**ZEAMMB73_Zm00001d028207 (ATP synthase subunit gamma) in Zea mays**

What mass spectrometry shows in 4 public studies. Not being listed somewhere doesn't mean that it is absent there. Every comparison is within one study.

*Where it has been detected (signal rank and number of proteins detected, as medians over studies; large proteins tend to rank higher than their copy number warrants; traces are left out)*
  leaf: no. 520 of 1700 (1 study)
  root: no. 940 of 3700 (2 studies, 710 to 1200)
  root (Zea mays with Herbaspirillum seropedicae): no. 700 of 1000 (1 study)